## Schizosaccharomyces pombe Uncharacterized transcriptional regulatory protein C105.03c (SPAC105.03c)

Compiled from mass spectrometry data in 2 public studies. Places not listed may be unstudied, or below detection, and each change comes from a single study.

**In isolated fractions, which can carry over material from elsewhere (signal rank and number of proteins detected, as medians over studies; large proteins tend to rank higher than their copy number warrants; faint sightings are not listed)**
cultured cells, culture medium [rank 800 of 2800 (1 study)]

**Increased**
Schizosaccharomyces pombe whole-cell lysates; phosphate-free medium for 12 h vs before starvation: 1.5-fold
Schizosaccharomyces pombe whole-cell lysates; phosphate-free medium for 24 h vs before starvation: 1.5-fold

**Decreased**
culture medium of Schizosaccharomyces pombe cells grown in defined synthetic medium for 12 h; phosphate starvation for 12 h vs phosphate-replete medium: 1.6-fold (n=3)